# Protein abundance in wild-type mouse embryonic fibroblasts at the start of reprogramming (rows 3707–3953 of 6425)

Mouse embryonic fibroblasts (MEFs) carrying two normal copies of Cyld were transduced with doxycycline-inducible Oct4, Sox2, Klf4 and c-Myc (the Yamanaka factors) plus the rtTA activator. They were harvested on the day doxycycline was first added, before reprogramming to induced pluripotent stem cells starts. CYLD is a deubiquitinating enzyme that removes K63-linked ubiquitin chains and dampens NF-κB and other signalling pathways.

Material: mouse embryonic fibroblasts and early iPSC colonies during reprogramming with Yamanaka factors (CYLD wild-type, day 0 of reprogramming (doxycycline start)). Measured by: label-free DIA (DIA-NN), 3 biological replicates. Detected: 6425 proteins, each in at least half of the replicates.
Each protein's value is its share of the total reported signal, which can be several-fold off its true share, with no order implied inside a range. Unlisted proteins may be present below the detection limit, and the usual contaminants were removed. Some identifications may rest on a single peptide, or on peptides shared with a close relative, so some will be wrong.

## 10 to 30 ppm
Gene	Protein id	Protein name
Abcg2	Q7TMS5	Broad substrate specificity ATP-binding cassette transporter ABCG2
Abitram	Q80ZQ9	Protein Abitram
Abl2	Q4JIM5	Tyrosine-protein kinase ABL2
Acad11	Q80XL6	Acyl-CoA dehydrogenase family member 11
Acsl1	P41216	Long-chain-fatty-acid--CoA ligase 1
Agl	F8VPN4	Glycogen debranching enzyme
Antxr2	Q6DFX2	Anthrax toxin receptor 2
Ap3m1	Q9JKC8	AP-3 complex subunit mu-1
Arhgap35	Q91YM2	Rho GTPase-activating protein 35
Arhgef12	Q8R4H2	Rho guanine nucleotide exchange factor 12
Arhgef7	Q9ES28	Rho guanine nucleotide exchange factor 7
Arid1b	E9Q4N7	AT-rich interactive domain-containing protein 1B
Asb6	Q91ZU1	Ankyrin repeat and SOCS box protein 6
Ash2l	Q91X20	Set1/Ash2 histone methyltransferase complex subunit ASH2
Atp11b	Q6DFW5	Phospholipid-transporting ATPase IF
Aurka	P97477	Aurora kinase A
B3gat3	P58158	Galactosylgalactosylxylosylprotein 3-beta-glucuronosyltransferase 3
Bcat1	P24288	Branched-chain-amino-acid aminotransferase, cytosolic
Bdh1	Q80XN0	D-beta-hydroxybutyrate dehydrogenase, mitochondrial
Brd8	Q8R3B7	Bromodomain-containing protein 8
Btaf1	E9QAE3	B-TFIID TATA-box-binding protein-associated factor 1
C2cd2	E9Q3C1	C2 domain-containing protein 2
Casp6	O08738	Caspase-6
Cbr2	P08074	Carbonyl reductase [NADPH] 2
Cbx4	O55187	E3 SUMO-protein ligase CBX4
Cc2d1b	Q8BRN9	Coiled-coil and C2 domain-containing protein 1B
Ccdc51	Q3URS9	Mitochondrial potassium channel
Ccnt1	Q9QWV9	Cyclin-T1
Ccs	Q9WU84	Copper chaperone for superoxide dismutase
Cdc16	Q8R349	Cell division cycle protein 16 homolog
Cdk2	P97377	Cyclin-dependent kinase 2
Cdr2l	A2A6T1	Cerebellar degeneration-related protein 2-like
Cdyl	Q9WTK2	Chromodomain Y-like protein
Cetn2	Q9R1K9	Centrin-2
Cfap20	Q8BTU1	Cilia- and flagella-associated protein 20
Cggbp1	Q8BHG9	CGG triplet repeat-binding protein 1
Chd1	P40201	Chromodomain-helicase-DNA-binding protein 1
Chd3	B1AR17	DNA helicase
Coa7	Q921H9	Cytochrome c oxidase assembly factor 7
Cops7b	Q8BV13	COP9 signalosome complex subunit 7b
Coq6	Q8R1S0	Ubiquinone biosynthesis monooxygenase COQ6, mitochondrial
Cox10	Q8CFY5	Protoheme IX farnesyltransferase, mitochondrial
Cox15	Q8BJ03	Heme A synthase COX15
Cpd	O89001	Carboxypeptidase D
Cracdl	E9Q3M9	Capping protein-inhibiting regulator of actin-like
Cryz	P47199	Quinone oxidoreductase
Ctdp1	Q7TSG2	RNA polymerase II subunit A C-terminal domain phosphatase
Ctsk	P55097	Cathepsin K
Cwf19l1	Q8CI33	CWF19-like protein 1
Dag1	Q62165	Dystroglycan 1
Dap	Q91XC8	Death-associated protein 1
Dcp1a	Q91YD3	mRNA-decapping enzyme 1A
Dctn3	Q9Z0Y1	Dynactin subunit 3
Dcun1d5	Q9CXV9	DCN1-like protein 5
Dennd2b	Q924W7	DENN domain-containing protein 2B
Dhcr24	Q8VCH6	Delta(24)-sterol reductase
Dhodh	O35435	Dihydroorotate dehydrogenase (quinone), mitochondrial
Dlg3	P70175	Disks large homolog 3
Dnaaf5	B9EJR8	Dynein axonemal assembly factor 5
Dnajc1	Q61712	DnaJ homolog subfamily C member 1
Dpy19l3	Q71B07	Protein C-mannosyl-transferase DPY19L3
Dse	Q8BLI4	Dermatan-sulfate epimerase
Eef1a2	P62631	Elongation factor 1-alpha 2
Efr3a	Q8BG67	Protein EFR3 homolog A
Epb41l1	Q9Z2H5	Band 4.1-like protein 1
Exoc2	Q9D4H1	Exocyst complex component 2
Exog	Q8C163	Nuclease EXOG, mitochondrial
Fads3	Q9JJE7	Fatty acid desaturase 3
Fam111a	Q9D2L9	Serine protease FAM111A
Fem1b	Q9Z2G0	Protein fem-1 homolog B
Fhod1	Q6P9Q4	FH1/FH2 domain-containing protein 1
Fnta	Q61239	Protein farnesyltransferase/geranylgeranyltransferase type-1 subunit alpha
Gas2	P11862	Growth arrest-specific protein 2
Gask1b	Q3UPI1	Golgi-associated kinase 1B
Gcdh	Q60759	Glutaryl-CoA dehydrogenase, mitochondrial
Gfer	P56213	FAD-linked sulfhydryl oxidase ALR
Glrx5	Q80Y14	Glutaredoxin-related protein 5, mitochondrial
Gmds	Q8K0C9	GDP-mannose 4,6 dehydratase
Gpatch8	A2A6A1	G patch domain-containing protein 8
Gphn	Q8BUV3	Gephyrin
Gpr156	Q6PCP7	Probable G-protein coupled receptor 156
Gripap1	Q8VD04	GRIP1-associated protein 1
Gstm5	P48774	Glutathione S-transferase Mu 5
Gtf2a2	Q80ZM7	Transcription initiation factor IIA subunit 2
H1f10	Q80ZM5	H1 histone family, member X
Haus8	Q99L00	HAUS augmin-like complex subunit 8
Heatr5b	Q8C547	HEAT repeat-containing protein 5B
Hint3	Q9CPS6	Adenosine 5'-monophosphoramidase HINT3
Hmmr	Q00547	Hyaluronan mediated motility receptor
Hspbp1	Q99P31	Hsp70-binding protein 1
Hypk	Q9CR41	Huntingtin-interacting protein K
Ikbkb	O88351	Inhibitor of nuclear factor kappa-B kinase subunit beta
Ints15	Q8BGA7	Integrator complex subunit 15
Irgm1	Q60766	Immunity-related GTPase family M protein 1
Jcad	Q5DTX6	Junctional cadherin 5-associated protein
Kif1a/Kif1b	P33173	Kinesin-like protein KIF1A
Klf16	P58334	Krueppel-like factor 16
Ldhb	P16125	L-lactate dehydrogenase B chain
Lhfpl2	Q8BGA2	LHFPL tetraspan subfamily member 2 protein
Lhfpl6	Q8BM86	LHFPL tetraspan subfamily member 6 protein
Limd1	Q9QXD8	LIM domain-containing protein 1
Lmbrd1	Q8K0B2	Lysosomal cobalamin transport escort protein LMBD1
Lonp2	Q9DBN5	Lon protease homolog 2, peroxisomal
Lrch4	Q921G6	Leucine-rich repeat and calponin homology domain-containing protein 4
Lrrc41	Q8K1C9	Leucine-rich repeat-containing protein 41
Ltn1	Q6A009	E3 ubiquitin-protein ligase listerin
Manea	Q6NXH2	Glycoprotein endo-alpha-1,2-mannosidase
Map2	P20357	Microtubule-associated protein 2
Med16	Q6PGF3	Mediator of RNA polymerase II transcription subunit 16
Morc3	F7BJB9	MORC family CW-type zinc finger protein 3
Mrpl30	Q9D7N6	Large ribosomal subunit protein uL30m
Mrpl37	Q921S7	Large ribosomal subunit protein mL37
Mrps28	Q9CY16	Small ribosomal subunit protein bS1m
Msh2	P43247	DNA mismatch repair protein Msh2
Mta3	Q924K8	Metastasis-associated protein MTA3
Myd88	P22366	Myeloid differentiation primary response protein MyD88
Ndc80	Q9D0F1	Kinetochore protein NDC80 homolog
Nedd1	P33215	Protein NEDD1
Nek9	Q8K1R7	Serine/threonine-protein kinase Nek9
Neu1	O35657	Sialidase-1
Nfx1	B1AY10	Transcriptional repressor NF-X1
Nhlrc3	Q8CCH2	NHL repeat-containing protein 3
Noc3l	Q8VI84	Nucleolar complex protein 3 homolog
Nol10	Q5RJG1	Nucleolar protein 10
Nol9	Q3TZX8	Polynucleotide 5'-hydroxyl-kinase NOL9
Nr2f2	P43135	COUP transcription factor 2
Nrp2	O35375	Neuropilin-2
Nsd2	Q8BVE8	Histone-lysine N-methyltransferase NSD2
Nucb1	Q02819	Nucleobindin-1
Nudcd3	Q8R1N4	NudC domain-containing protein 3
Numb	Q9QZS3	Protein numb homolog
Nup42	Q8CIC2	Nucleoporin NUP42
Odr4	Q4PJX1	Protein odr-4 homolog
Ogfod1	Q3U0K8	Prolyl 3-hydroxylase OGFOD1
Pals1	Q9JLB2	Protein PALS1
Parn	Q8VDG3	Poly(A)-specific ribonuclease PARN
Pcnt	P48725	Pericentrin
Pdlim4	P70271	PDZ and LIM domain protein 4
Pdpk1	Q9Z2A0	3-phosphoinositide-dependent protein kinase 1
Pea15	Q62048	Astrocytic phosphoprotein PEA-15
Pex12	Q8VC48	Peroxisome assembly protein 12
Phf10	Q9D8M7	PHD finger protein 10
Phip	Q8VDD9	PH-interacting protein
Pik3r4	Q8VD65	Phosphoinositide 3-kinase regulatory subunit 4
Pkn1	P70268	Serine/threonine-protein kinase N1
Plekha5	E9Q6H8	Pleckstrin homology domain-containing, family A member 5
Pmvk	Q9D1G2	Phosphomevalonate kinase
Pole	Q9WVF7	DNA polymerase epsilon catalytic subunit A
Polr1b	P70700	DNA-directed RNA polymerase I subunit RPA2
Polr1c	P52432	DNA-directed RNA polymerases I and III subunit RPAC1
Polr1f	Q78WZ7	DNA-directed RNA polymerase I subunit RPA43
Pomgnt1	Q91X88	Protein O-linked-mannose beta-1,2-N-acetylglucosaminyltransferase 1
Pomk	Q3TUA9	Protein O-mannose kinase
Ppa2	Q91VM9	Inorganic pyrophosphatase 2, mitochondrial
Ppp6r1	Q7TSI3	Serine/threonine-protein phosphatase 6 regulatory subunit 1
Prdm2	A2A7B5	PR domain-containing 2, with ZNF domain
Preb	Q9WUQ2	Guanine nucleotide-exchange factor SEC12
Prkcd	P28867	Protein kinase C delta type
Prmt3	Q922H1	Protein arginine N-methyltransferase 3
Prmt7	Q922X9	Protein arginine N-methyltransferase 7
Procr	Q64695	Endothelial protein C receptor
Prxl2a	Q9CYH2	Peroxiredoxin-like 2A
Ptdss1	Q99LH2	Phosphatidylserine synthase 1
Pwwp3a	Q6DID5	PWWP domain-containing DNA repair factor 3A
Q6PIU9	Q6PIU9	Uncharacterized protein FLJ45252 homolog
Q91WE4	Q91WE4	UPF0729 protein C18orf32 homolog
QNG1	G3X8U3	Queuosine 5'-phosphate N-glycosylase/hydrolase
Rab30	Q923S9	Ras-related protein Rab-30
Rab4b	Q91ZR1	Ras-related protein Rab-4B
Ralbp1	Q62172	RalA-binding protein 1
Rap2c	Q8BU31	Ras-related protein Rap-2c
Rasa1	E9PYG6	RAS p21 protein activator 1
Rb1cc1	Q9ESK9	RB1-inducible coiled-coil protein 1
Rbbp9	O88851	Serine hydrolase RBBP9
Rdh13	Q8CEE7	Retinol dehydrogenase 13
Relch	Q148V7	RAB11-binding protein RELCH
Reps1	O54916	RalBP1-associated Eps domain-containing protein 1
Rft1	Q8C3B8	Man(5)GlcNAc(2)-PP-dolichol translocation protein RFT1
Rif1	Q6PR54	Telomere-associated protein RIF1
Rnf20	Q5DTM8	E3 ubiquitin-protein ligase BRE1A
Rngtt	O55236	mRNA-capping enzyme
Rps6ka4	Q9Z2B9	Ribosomal protein S6 kinase alpha-4
Rsl24d1	Q99L28	Probable ribosome biogenesis protein RLP24
Runx1	Q03347	Runt-related transcription factor 1
Rwdd1	Q9CQK7	RWD domain-containing protein 1
Samd4b	Q80XS6	Protein Smaug homolog 2
Sdc1	P18828	Syndecan-1
Sema3a	O08665	Semaphorin-3A
Sephs1	Q8BH69	Selenide, water dikinase 1
Septin6	Q9R1T4	Septin-6
Slain2	Q8CI08	SLAIN motif-containing protein 2
Slc25a46	Q9CQS4	Mitochondrial outer membrane protein SLC25A46
Slc35b2	Q91ZN5	Adenosine 3'-phospho 5'-phosphosulfate transporter 1
Smarcad1	Q04692	SWI/SNF-related matrix-associated actin-dependent regulator of chromatin subfamily A containing DEAD/H box 1
Smg1	Q8BKX6	Serine/threonine-protein kinase SMG1
Snap47	Q8R570	Synaptosomal-associated protein 47
Spcs3	Q6ZWQ7	Signal peptidase complex subunit 3
Sppl2a	Q9JJF9	Signal peptide peptidase-like 2A
Stn1	Q8K2X3	CST complex subunit STN1
Strada	Q3UUJ4	STE20-related kinase adapter protein alpha
Strn3	Q9ERG2	Striatin-3
Stx17	Q9D0I4	Syntaxin-17
Tanc1	Q0VGY8	Protein TANC1
Tars3	Q8BLY2	Threonine--tRNA ligase 2, cytoplasmic
Tbc1d10b	Q8BHL3	TBC1 domain family member 10B
Tbc1d8b	A3KGB4	TBC1 domain family member 8B
Tbcc	Q8VCN9	Tubulin-specific chaperone C
Tbp	P29037	TATA-box-binding protein
Tesl1	B1AXB9	Testin
Thada	A8C756	tRNA (32-2'-O)-methyltransferase regulator THADA
Thoc5	Q8BKT7	THO complex subunit 5 homolog
Timm22	Q9CQ85	Mitochondrial import inner membrane translocase subunit Tim22
Tma16	Q9CR02	Translation machinery-associated protein 16
Tnrc6b	Q8BKI2	Trinucleotide repeat-containing gene 6B protein
Top3b	Q9Z321	DNA topoisomerase 3-beta-1
Tp53	P02340	Cellular tumor antigen p53
Traf7	Q922B6	E3 ubiquitin-protein ligase TRAF7
Trappc2l	Q9JME7	Trafficking protein particle complex subunit 2-like protein
Trim33	Q99PP7	E3 ubiquitin-protein ligase TRIM33
Trim47	Q8C0E3	E3 ubiquitin-protein ligase TRIM47
Ttc19	Q8CC21	Tetratricopeptide repeat protein 19, mitochondrial
Tut7	Q5BLK4	Terminal uridylyltransferase 7
Ubac2	Q8R1K1	Ubiquitin-associated domain-containing protein 2
Ube2a	Q9Z255	Ubiquitin-conjugating enzyme E2 A
Ube2q1	Q7TSS2	Ubiquitin-conjugating enzyme E2 Q1
Uchl5	Q9WUP7	Ubiquitin carboxyl-terminal hydrolase isozyme L5
Upf3b	Q3ULL6	UPF3 regulator of nonsense transcripts homolog B (yeast)
Urgcp	Q5NCI0	Up-regulator of cell proliferation
Usp45	Q8K387	Ubiquitin carboxyl-terminal hydrolase 45
Usp8	Q80U87	Ubiquitin carboxyl-terminal hydrolase 8
Utp25	Q8BTT6	U3 small nucleolar RNA-associated protein 25 homolog
Vmp1	Q99KU0	Vacuole membrane protein 1
Vps37d	Q810I0	Vacuolar protein sorting-associated protein 37D
Wiz	O88286	Protein Wiz
Wtap	Q9ER69	Pre-mRNA-splicing regulator WTAP
Wwp1/Itch/Wwp2	Q8BZZ3	NEDD4-like E3 ubiquitin-protein ligase WWP1
Xpo7	Q9EPK7	Exportin-7
Yap1	P46938	Transcriptional coactivator YAP1
Yipf3	Q3UDR8	Protein YIPF3
Ylpm1	Q9R0I7	YLP motif-containing protein 1
Zbtb8os	Q505B7	Protein archease
Zc3hc1	Q80YV2	Zinc finger C3HC-type protein 1
Zfp384	E9Q1A5	Zinc finger protein 384
Zfp644	E9QA22	Zinc finger protein 644
Zfpl1	Q9DB43	Zinc finger protein-like 1
Znf106	O88466	Zinc finger protein 106
Znfx1	Q8R151	NFX1-type zinc finger-containing protein 1